# Chlorocebus sabaeus Ubiquitin specific peptidase 7 (USP7)

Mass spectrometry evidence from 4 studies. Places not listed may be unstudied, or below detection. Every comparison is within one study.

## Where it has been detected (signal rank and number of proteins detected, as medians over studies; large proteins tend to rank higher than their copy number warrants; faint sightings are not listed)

Vero E6 cells; no. 870 of 5100 (2 studies, 620 to 1100)
COS-7 cells; no. 1300 of 7900 (1 study)
Vero E6 cells (Chlorocebus sabaeus with Severe acute respiratory syndrome coronavirus 2); no. 1300 of 4400 (3 studies, 820 to 1800)